## Endogenous peptides in rat amygdala, grouped by precursor protein

Amygdala punches from adult male Sprague-Dawley rats given either saline or a single intravenous dose of cocaine were heat-stabilized to stop protease activity. Endogenous peptides were then extracted with acidified methanol and identified against a database of neuropeptide precursors and other secreted, signal-peptide-bearing proteins. Each entry is a precursor protein represented by its detected peptide fragments, so this is a peptidome, not a whole-tissue proteome.

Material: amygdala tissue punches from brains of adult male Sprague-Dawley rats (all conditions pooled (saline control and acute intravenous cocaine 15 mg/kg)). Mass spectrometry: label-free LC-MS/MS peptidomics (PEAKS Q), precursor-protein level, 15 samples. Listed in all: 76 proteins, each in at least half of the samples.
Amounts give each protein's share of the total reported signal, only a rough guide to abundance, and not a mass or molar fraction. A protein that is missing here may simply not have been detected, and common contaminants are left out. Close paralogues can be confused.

Cck: 27%; Penk: 17%; Vgf: 11%; Scg2: 9.7%; Pcsk1n: 9.4%; Chgb: 4.8%; Ctsd: 3.1%; Scg5: 2.4%; Tac1: 2%; Vip: 1.8%; Nts: 1.6%; Pmch: 1.6%; Chga: 1.6%; Scg3: 1%; Ctsb: 0.96%; Sst: 0.87%; Pdyn: 0.68%; Hcrt: 0.52%; Pcsk2: 0.45%; Adcyap1: 0.33%; Gal: 0.27%.
Trh: 0.26%; Ctsl: 0.22%; Ppib: 0.2%; Grp: 0.17%, found in 14 of 15; Pnoc: 0.15%; Ptprn2: 0.11%; Npy: 0.089%, found in 14 of 15; Ptprn: 0.073%, found in 14 of 15; Dpp7: 0.061%; Acp2: 0.06%; Ppt1: 0.054%; Cbln1: 0.05%; B2m: 0.04%; Igfbp5: 0.037%, found in 14 of 15; Nenf: 0.036%, found in 14 of 15; Tac3: 0.035%, found in 12 of 15; Cartpt: 0.034%; Prlh: 0.033%, found in 12 of 15; Ctsh: 0.031%; Crh: 0.03%, found in 14 of 15; Nlgn2: 0.03%, found in 14 of 15.
Cpe: 0.029%, found in 14 of 15; Npvf: 0.027%, found in 13 of 15; Pcsk1: 0.023%, found in 14 of 15; Naga: 0.022%, found in 14 of 15; Lgmn: 0.021%, found in 14 of 15; Nucb1: 0.021%, found in 14 of 15; Nppc: 0.02%, found in 14 of 15; Calca: 0.019%, found in 12 of 15; Tpp1: 0.017%; Ckmt1: 0.016%, found in 14 of 15; Cd99l2: 0.015%, found in 13 of 15; Epdr1: 0.014%, found in 14 of 15; Ggh: 0.013%, found in 11 of 15; Nlgn3: 0.012%, found in 12 of 15; Clu: 0.0094%, found in 13 of 15; Rcn2: 0.0089%; Prdx4: 0.0087%, found in 8 of 15; Rnase4: 0.0081%, found in 9 of 15; Serpine2: 0.008%, found in 14 of 15; Lamp2: 0.0059%, found in 14 of 15; Gsn: 0.004%, found in 13 of 15.
Lipa: 0.0028%, found in 11 of 15; Fgb: 0.0028%, found in 10 of 15; Adgrl3: 0.0027%, found in 14 of 15; App: 0.0024%, found in 12 of 15; Ncam1: 0.0019%, found in 10 of 15; Aga: 0.0015%, found in 9 of 15; Pam: 0.0012%, found in 8 of 15; Cort: 0.001%, found in 9 of 15; Cdh2: 0.001%, found in 9 of 15; Plbd2: 0.00098%, found in 8 of 15; Bdnf: 0.0008%, found in 9 of 15; Hspa5: 0.00074%, found in 11 of 15; Pianp: 0.00066%, found in 9 of 15.

Cholecystokinin and proenkephalin-A peptides lead the list, followed by VGF, secretogranin-2 and proSAAS, which are granin-family proteins of dense-core secretory vesicles. Fragments of lysosomal proteases such as cathepsins D and B also rank high, likely as degradation products. Peptides from pro-MCH and hypocretin, which are made in the hypothalamus, probably come from axons projecting into the region.